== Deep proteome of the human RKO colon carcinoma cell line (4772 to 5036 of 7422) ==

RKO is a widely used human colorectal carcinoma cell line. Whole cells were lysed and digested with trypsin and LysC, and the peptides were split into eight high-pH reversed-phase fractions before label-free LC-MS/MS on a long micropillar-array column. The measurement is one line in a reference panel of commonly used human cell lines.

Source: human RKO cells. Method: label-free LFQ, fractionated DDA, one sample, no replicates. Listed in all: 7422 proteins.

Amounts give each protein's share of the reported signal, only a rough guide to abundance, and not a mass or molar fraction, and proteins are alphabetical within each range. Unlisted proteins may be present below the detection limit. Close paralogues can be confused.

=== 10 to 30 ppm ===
Symbol,Accession,Protein name
AAMDC,Q9H7C9,Mth938 domain-containing protein
ABI2,Q9NYB9,Abl interactor 2
ABLIM1,A0A2Z4N5U1,
ACTR5,Q9H9F9,Actin-related protein 5
ANAPC4,Q9UJX5,Anaphase-promoting complex subunit 4
ANK3,Q12955,Ankyrin-3
BSDC1,Q9NW68,BSD domain-containing protein 1
C2orf49,Q9BVC5,Ashwin
CCDC85C,A6NKD9,Coiled-coil domain-containing protein 85C
CHMP1B,Q7LBR1,Charged multivesicular body protein 1b
COG6,Q9Y2V7,Conserved oligomeric Golgi complex subunit 6
DNAJC1,Q96KC8,DnaJ homolog subfamily C member 1
DPH7,Q9BTV6,Diphthine methyltransferase
DSN1,Q9H410,Kinetochore-associated protein DSN1 homolog
EIF4ENIF1,Q9NRA8,Eukaryotic translation initiation factor 4E transporter
FHIP2B,Q86V87,FHF complex subunit HOOK-interacting protein 2B
GFPT2,O94808,Glutamine--fructose-6-phosphate aminotransferase [isomerizing] 2
HIF1AN,Q9NWT6,Hypoxia-inducible factor 1-alpha inhibitor
INTS12,Q96CB8,Integrator complex subunit 12
IREB2,P48200,Iron-responsive element-binding protein 2
JMJD4,Q9H9V9,2-oxoglutarate and iron-dependent oxygenase JMJD4
KAT8,Q9H7Z6,Histone acetyltransferase KAT8
LIMCH1,Q9UPQ0,LIM and calponin homology domains-containing protein 1
MED25,Q71SY5,Mediator of RNA polymerase II transcription subunit 25
MRGBP,Q9NV56,MRG/MORF4L-binding protein
MRPL21,Q7Z2W9,Large ribosomal subunit protein bL21m
MYO10,Q9HD67,Unconventional myosin-X
NMNAT1,Q9HAN9,Nicotinamide/nicotinic acid mononucleotide adenylyltransferase 1
NOPCHAP1,Q8N5I9,NOP protein chaperone 1
PHRF1,Q9P1Y6,PHD and RING finger domain-containing protein 1
PNKD,Q8N490,Probable thioesterase PNKD
POLR3B,Q9NW08,DNA-directed RNA polymerase III subunit RPC2
PPP2R5A,Q15172,Serine/threonine-protein phosphatase 2A 56 kDa regulatory subunit alpha isoform
RAB2B,Q8WUD1,Ras-related protein Rab-2B
RBCK1,Q9BYM8,RanBP-type and C3HC4-type zinc finger-containing protein 1
RMND1,Q9NWS8,Required for meiotic nuclear division protein 1 homolog
SASH1,O94885,SAM and SH3 domain-containing protein 1
SHANK1,Q9Y566,SH3 and multiple ankyrin repeat domains protein 1
TADA3,O75528,Transcriptional adapter 3
TCEAL3/TCEAL6,Q969E4,Transcription elongation factor A protein-like 3
TEAD1,P28347,Transcriptional enhancer factor TEF-1
TIMM10,P62072,Mitochondrial import inner membrane translocase subunit Tim10
TNRC6B,Q9UPQ9,Trinucleotide repeat-containing gene 6B protein
TOP3A,Q13472,DNA topoisomerase 3-alpha
TRUB2,O95900,"Pseudouridylate synthase TRUB2, mitochondrial"
TTC33,Q6PID6,Tetratricopeptide repeat protein 33
WARS2,Q9UGM6,"Tryptophan--tRNA ligase, mitochondrial"
WDR62,O43379,WD repeat-containing protein 62
ZNF143,P52747,Zinc finger protein 143
ZNF48,Q96MX3,Zinc finger protein 48
ZNF644,Q9H582,Zinc finger protein 644

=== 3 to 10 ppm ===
Gene name,Accession,Name
AADAT,Q8N5Z0,"Kynurenine/alpha-aminoadipate aminotransferase, mitochondrial"
AGPAT3,Q9NRZ7,1-acyl-sn-glycerol-3-phosphate acyltransferase gamma
AKR7L,Q8NHP1,Aflatoxin B1 aldehyde reductase member 4
AMBRA1,Q9C0C7,Activating molecule in BECN1-regulated autophagy protein 1
ARHGAP31,Q2M1Z3,Rho GTPase-activating protein 31
ARID4B,Q4LE39,AT-rich interactive domain-containing protein 4B
ARL2,P36404,ADP-ribosylation factor-like protein 2
ARL8A,Q96BM9,ADP-ribosylation factor-like protein 8A
ARRDC1,Q8N5I2,Arrestin domain-containing protein 1
ATP1B2,P14415,Sodium/potassium-transporting ATPase subunit beta-2
ATP6,A0A098CL77,ATP synthase subunit a
B4DVM9,B4DVM9,[histone H3]-trimethyl-L-lysine(4) demethylase
B4GALT6,Q9UBX8,"Beta-1,4-galactosyltransferase 6"
BBLN,Q9BUW7,Bublin coiled-coil protein
BCKDHB,P21953,"2-oxoisovalerate dehydrogenase subunit beta, mitochondrial"
BECN1,Q14457,Beclin-1
BET1L,Q9NYM9,BET1-like protein
BLOC1S1,P78537,Biogenesis of lysosome-related organelles complex 1 subunit 1
BLOC1S3,Q6QNY0,Biogenesis of lysosome-related organelles complex 1 subunit 3
BLOC1S4,Q9NUP1,Biogenesis of lysosome-related organelles complex 1 subunit 4
BLTP3A,Q6BDS2,Bridge-like lipid transfer protein family member 3A
C15orf38-AP3S2,A0A0A6YYH1,Arpin
C6orf120,Q7Z4R8,UPF0669 protein C6orf120
CAAP1,Q9H8G2,Caspase activity and apoptosis inhibitor 1
CACUL1,Q86Y37,CDK2-associated and cullin domain-containing protein 1
CALCOCO2,Q13137,Calcium-binding and coiled-coil domain-containing protein 2
CANT1,Q8WVQ1,Soluble calcium-activated nucleotidase 1
CBX4,O00257,E3 SUMO-protein ligase CBX4
CCNL1,Q9UK58,Cyclin-L1
CCNL2,Q96S94,Cyclin-L2
CDCA3,Q99618,Cell division cycle-associated protein 3
CDK13,Q14004,Cyclin-dependent kinase 13
CENPB,P07199,Major centromere autoantigen B
CENPE,Q02224,Centromere-associated protein E
CEP170,Q5SW79,Centrosomal protein of 170 kDa
CHCHD10,Q8WYQ3,"Coiled-coil-helix-coiled-coil-helix domain-containing protein 10, mitochondrial"
CHKA,P35790,Choline kinase alpha
CLP1,Q92989,Polyribonucleotide 5'-hydroxyl-kinase Clp1
CMTM3,Q96MX0,CKLF-like MARVEL transmembrane domain-containing protein 3
CMTM6,Q9NX76,CKLF-like MARVEL transmembrane domain-containing protein 6
CNTNAP5,Q8WYK1,Contactin-associated protein-like 5
COIL,P38432,Coilin
COL12A1,Q99715,Collagen alpha-1(XII) chain
COMMD1,Q8N668,COMM domain-containing protein 1
COMMD4,Q9H0A8,COMM domain-containing protein 4
CXorf38,Q8TB03,Uncharacterized protein CXorf38
D7PBN3,D7PBN3,Epithelial splicing regulatory protein 1
DAGLB,Q8NCG7,Diacylglycerol lipase-beta
DCAF5,Q96JK2,DDB1- and CUL4-associated factor 5
DERL2,Q9GZP9,Derlin-2
DNAJC10,Q8IXB1,DnaJ homolog subfamily C member 10
DPAGT1,Q9H3H5,UDP-N-acetylglucosamine--dolichyl-phosphate N-acetylglucosaminephosphotransferase
DPH1,Q9BZG8,2-(3-amino-3-carboxypropyl)histidine synthase subunit 1
DYM,Q7RTS9,Dymeclin
DYNLT3,P51808,Dynein light chain Tctex-type 3
E2F4,Q16254,Transcription factor E2F4
EAF1,Q96JC9,ELL-associated factor 1
ECM1,Q16610,Extracellular matrix protein 1
EEF1AKMT4/EEF1AKMT4-ECE2,P0DPD7,EEF1A lysine methyltransferase 4
EI24,O14681,Etoposide-induced protein 2.4 homolog
EPHB4,P54760,Ephrin type-B receptor 4
ERCC4,Q92889,DNA repair endonuclease XPF
ERG28,Q9UKR5,Ergosterol biosynthetic protein 28 homolog
ERVK3-1,B3KNS4,Endogenous retrovirus group K3 member 1
FBXO21,O94952,F-box only protein 21
FOXK2,Q01167,Forkhead box protein K2
G6PC3,Q9BUM1,Glucose-6-phosphatase 3
GCNT1,Q02742,"Beta-1,3-galactosyl-O-glycosyl-glycoprotein beta-1,6-N-acetylglucosaminyltransferase"
GHDC,Q8N2G8,GH3 domain-containing protein
GNPDA2,Q8TDQ7,Glucosamine-6-phosphate deaminase 2
GON7,Q9BXV9,EKC/KEOPS complex subunit GON7
GOSR2,O14653,Golgi SNAP receptor complex member 2
GPC1,P35052,Glypican-1
GPN3,Q9UHW5,GPN-loop GTPase 3
GSTT1,P30711,Glutathione S-transferase theta-1
GTF2A2,P52657,Transcription initiation factor IIA subunit 2
GXYLT1,Q4G148,Glucoside xylosyltransferase 1
HAUS8,Q9BT25,HAUS augmin-like complex subunit 8
HIBCH,Q6NVY1,"3-hydroxyisobutyryl-CoA hydrolase, mitochondrial"
HRAS,P01112,GTPase HRas
IFI35,P80217,Interferon-induced 35 kDa protein
IFT27,Q9BW83,Intraflagellar transport protein 27 homolog
INPP5K,Q9BT40,Inositol polyphosphate 5-phosphatase K
IPPK,Q9H8X2,Inositol-pentakisphosphate 2-kinase
ITM2B,Q9Y287,Integral membrane protein 2B
JAGN1,Q8N5M9,Protein jagunal homolog 1
KAT2A,Q92830,Histone acetyltransferase KAT2A
KCTD15,Q96SI1,BTB/POZ domain-containing protein KCTD15
KIF16B,Q96L93,Kinesin-like protein KIF16B
KIRREL1,Q96J84,Kin of IRRE-like protein 1
LAMTOR2,Q9Y2Q5,Ragulator complex protein LAMTOR2
LAPTM4A,Q15012,Lysosomal-associated transmembrane protein 4A
LMBRD1,Q9NUN5,Lysosomal cobalamin transport escort protein LMBD1
LRRC20,Q8TCA0,Leucine-rich repeat-containing protein 20
MAN1A2,O60476,"Mannosyl-oligosaccharide 1,2-alpha-mannosidase IB"
MAP1LC3C,Q9BXW4,Microtubule-associated protein 1 light chain 3 gamma
MED21,Q13503,Mediator of RNA polymerase II transcription subunit 21
MED22,Q15528,Mediator of RNA polymerase II transcription subunit 22
MED28,Q9H204,Mediator of RNA polymerase II transcription subunit 28
MED29,Q9NX70,Mediator of RNA polymerase II transcription subunit 29
METTL14,Q9HCE5,N(6)-adenosine-methyltransferase non-catalytic subunit METTL14
MFN2,O95140,Mitofusin-2
MIDEAS,Q6PJG2,Mitotic deacetylase-associated SANT domain protein
MINDY3,Q9H8M7,Ubiquitin carboxyl-terminal hydrolase MINDY-3
MINPP1,Q9UNW1,Multiple inositol polyphosphate phosphatase 1
MIS18A,Q9NYP9,Protein Mis18-alpha
MOCOS,Q96EN8,Molybdenum cofactor sulfurase
MTFR1,Q15390,Mitochondrial fission regulator 1
MTO1,Q9Y2Z2,"5-taurinomethyluridine-[tRNA] synthase subunit MTO1, mitochondrial"
MTRF1L,Q9UGC7,"Peptide chain release factor 1-like, mitochondrial"
NAV2,Q8IVL1,Neuron navigator 2
NCAPH2,Q6IBW4,Condensin-2 complex subunit H2
NCOA3,Q9Y6Q9,Nuclear receptor coactivator 3
NOTCH2,Q04721,Neurogenic locus notch homolog protein 2
NUDT8,Q8WV74,Mitochondrial coenzyme A diphosphatase NUDT8
OCLN,Q16625,Occludin
OSBPL2,Q9H1P3,Oxysterol-binding protein-related protein 2
OSBPL3,Q9H4L5,Oxysterol-binding protein-related protein 3
PAPOLG,Q9BWT3,Poly(A) polymerase gamma
PDF,Q9HBH1,"Peptide deformylase, mitochondrial"
PDK1,Q15118,"[Pyruvate dehydrogenase (acetyl-transferring)] kinase isozyme 1, mitochondrial"
PEX3,P56589,Peroxisomal biogenesis factor 3
PIBF1,Q8WXW3,Progesterone-induced-blocking factor 1
PIK3CA,P42336,"Phosphatidylinositol 4,5-bisphosphate 3-kinase catalytic subunit alpha isoform"
PLCD3,Q8N3E9,"1-phosphatidylinositol 4,5-bisphosphate phosphodiesterase delta-3"
PLCG2,P16885,"1-phosphatidylinositol 4,5-bisphosphate phosphodiesterase gamma-2"
PLEKHG3,A1L390,Pleckstrin homology domain-containing family G member 3
PLPP2,O43688,Phospholipid phosphatase 2
POLD3,Q15054,DNA polymerase delta subunit 3
POLR3E,Q9NVU0,DNA-directed RNA polymerase III subunit RPC5
POLR3G,O15318,DNA-directed RNA polymerase III subunit RPC7
POU2F1,P14859,"POU domain, class 2, transcription factor 1"
PPP1R21,Q6ZMI0,Protein phosphatase 1 regulatory subunit 21
PPP3CB,P16298,Serine/threonine-protein phosphatase 2B catalytic subunit beta isoform
PRKAB1,Q9Y478,5'-AMP-activated protein kinase subunit beta-1
PRUNE1,Q86TP1,Exopolyphosphatase PRUNE1
Q5IBP5,Q5IBP5,non-specific serine/threonine protein kinase
Q6ZNF7,Q6ZNF7,"cDNA FLJ16146 fis, clone BRAMY2040159, highly similar to Homo sapiens MRIP-1 mRNA"
QPCTL,Q9NXS2,Glutaminyl-peptide cyclotransferase-like protein
R3HCC1,Q9Y3T6,R3H and coiled-coil domain-containing protein 1
RAB3D,O95716,Ras-related protein Rab-3D
RABAC1,Q9UI14,Prenylated Rab acceptor protein 1
RABL3,Q5HYI8,Rab-like protein 3
RALGAPA2,Q2PPJ7,Ral GTPase-activating protein subunit alpha-2
RANGRF,Q9HD47,Ran guanine nucleotide release factor
RBM4B,Q9BQ04,RNA-binding protein 4B
RBMX2,Q9Y388,"RNA-binding motif protein, X-linked 2"
RETREG2,Q8NC44,Reticulophagy regulator 2
RFT1,Q96AA3,Man(5)GlcNAc(2)-PP-dolichol translocation protein RFT1
RPUSD4,Q96CM3,"Pseudouridylate synthase RPUSD4, mitochondrial"
RXRB,P28702,Retinoic acid receptor RXR-beta
SAP30,O75446,Histone deacetylase complex subunit SAP30
SARS2,Q9NP81,"Serine--tRNA ligase, mitochondrial"
SEC11C,Q9BY50,Signal peptidase complex catalytic subunit SEC11C
SESN2,P58004,Sestrin-2
SH2B3,Q9UQQ2,SH2B adapter protein 3
SHARPIN,Q9H0F6,Sharpin
SIPA1L3,O60292,Signal-induced proliferation-associated 1-like protein 3
SLC20A1,Q8WUM9,Sodium-dependent phosphate transporter 1
SLC30A7,Q8NEW0,Zinc transporter 7
SLC39A1,Q9NY26,Zinc transporter ZIP1
SMAD3,P84022,Mothers against decapentaplegic homolog 3
SMCR8,Q8TEV9,Guanine nucleotide exchange protein SMCR8
SNRNP27,Q8WVK2,U4/U6.U5 small nuclear ribonucleoprotein 27 kDa protein
SP1,P08047,Transcription factor Sp1
SPNS1,Q9H2V7,Protein spinster homolog 1
SSNA1,O43805,Microtubule nucleation factor SSNA1
STX17,P56962,Syntaxin-17
SYF2,O95926,Pre-mRNA-splicing factor SYF2
TAF1C,Q15572,TATA box-binding protein-associated factor RNA polymerase I subunit C
TBC1D2B,Q9UPU7,TBC1 domain family member 2B
TDRD3,Q9H7E2,Tudor domain-containing protein 3
TGFB1,P01137,Transforming growth factor beta-1 proprotein
THAP11,Q96EK4,THAP domain-containing protein 11
TMEM185B/TMEM185A,Q9H7F4,Transmembrane protein 185B
TMEM50A,O95807,Transmembrane protein 50A
TMEM69,Q5SWH9,Transmembrane protein 69
TMX4,Q9H1E5,Thioredoxin-related transmembrane protein 4
TNFRSF10A,O00220,Tumor necrosis factor receptor superfamily member 10A
TNFRSF10B,O14763,Tumor necrosis factor receptor superfamily member 10B
TPRG1L,Q5T0D9,Tumor protein p63-regulated gene 1-like protein
TPRN,Q4KMQ1,Taperin
TSPAN3,O60637,Tetraspanin-3
TTC17,Q96AE7,Tetratricopeptide repeat protein 17
TWNK,Q96RR1,Twinkle mtDNA helicase
UBE2L6,O14933,Ubiquitin/ISG15-conjugating enzyme E2 L6
UBL7,Q96S82,Ubiquitin-like protein 7
UCK1,Q9HA47,Uridine-cytidine kinase 1
ULBP2/RAET1G/RAET1L,Q9BZM5,UL16-binding protein 2
UNC119,Q13432,Protein unc-119 homolog A
UPF3B,Q9BZI7,Regulator of nonsense transcripts 3B
USP20,Q9Y2K6,Ubiquitin carboxyl-terminal hydrolase 20
VEZF1,Q14119,Vascular endothelial zinc finger 1
VKORC1L1,A0A3B3ISV4,vitamin-K-epoxide reductase (warfarin-sensitive)
VPS13B,Q7Z7G8,Intermembrane lipid transfer protein VPS13B
WDFY2,Q96P53,WD repeat and FYVE domain-containing protein 2
WDR13,Q06DW9,WDR13
WDR47,O94967,WD repeat-containing protein 47
WDR89,Q96FK6,WD repeat-containing protein 89
YIF1B,Q5BJH7,Protein YIF1B
YJU2,Q9BW85,Splicing factor YJU2
YPEL5,P62699,Protein yippee-like 5
ZC3H3,Q8IXZ2,Zinc finger CCCH domain-containing protein 3
ZDHHC13,Q8IUH4,Palmitoyltransferase ZDHHC13
ZER1,Q7Z7L7,Protein zer-1 homolog
ZFAND6,Q6FIF0,AN1-type zinc finger protein 6
ZFC3H1,O60293,Zinc finger C3H1 domain-containing protein
ZKSCAN1,P17029,Zinc finger protein with KRAB and SCAN domains 1
ZNF131,P52739,Zinc finger protein 131
ZNF428,Q96B54,Zinc finger protein 428
ZNF460,Q14592,Zinc finger protein 460
ZNF462,Q96JM2,Zinc finger protein 462
ZNF800,Q2TB10,Zinc finger protein 800
ZYG11B,Q9C0D3,Protein zyg-11 homolog B